## utp-20 – UTP small subunit (SSU) processome component homolog, Caenorhabditis elegans [Q19545]

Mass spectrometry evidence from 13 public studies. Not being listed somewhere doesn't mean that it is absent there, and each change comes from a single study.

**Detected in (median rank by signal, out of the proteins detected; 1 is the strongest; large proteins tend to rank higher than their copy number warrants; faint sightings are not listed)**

- gonad  rank 450 of 2500 (1 study)
- young adult  rank 830 of 5200 (2 studies, 310 to 1400)
- larva  rank 1100 of 3300 (1 study)
- whole animal  rank 1400 of 5000 (3 studies, 1400 to 2600)
- whole body  rank 2400 of 5000 (2 studies, 2100 to 2800)
- whole organism  rank 2800 of 4900 (2 studies, 2400 to 3300)

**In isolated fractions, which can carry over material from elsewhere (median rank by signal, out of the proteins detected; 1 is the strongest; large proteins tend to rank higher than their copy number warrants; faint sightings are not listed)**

- whole animal, insoluble fraction  rank 940 of 3900 (1 study)

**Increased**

- L3 larvae (exiting dauer) vs dauer larvae — whole daf-2(e1370) mutant Caenorhabditis elegans larvae — 10x (n=3)
- day 5 vs day 1 of adulthood, wild type — whole adult C. elegans worms — 4.4x (n=4)
- daf-2(e1370) vs wild type, both at day 15 of adulthood — whole adult C. elegans worms — 22x (n=4)

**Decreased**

- UV-B (60 mJ/cm2, 6 h) vs mock treatment — whole L1 larvae of Caenorhabditis elegans (wild type N2) — 2x (n=5)
- UV-B (60 mJ/cm2, 6 h) vs mock treatment — whole L1 larvae of Caenorhabditis elegans lin-52(n771) mutants — 2x (n=5)
- day 6 vs day 0, wild type — insoluble protein aggregates from Caenorhabditis elegans — 2x (n=3)
- day 15 vs day 1 of adulthood, wild type — whole adult C. elegans worms — 2.8x (n=4)

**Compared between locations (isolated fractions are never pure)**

- gonad vs intestine, single-worm tissue — Caenorhabditis elegans — quantified only in gonad, 1 worm (n=6)
- gonad vs intestine, tissue pooled from five worms — Caenorhabditis elegans — 38x higher (n=4)

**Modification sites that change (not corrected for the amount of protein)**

- K1077 ubiquitination (diGly remnant on lysine) (Q19545): rpn-6 RNAi vs empty-vector RNAi — whole day-5 adult Caenorhabditis elegans worms — 2.9x higher (n=3)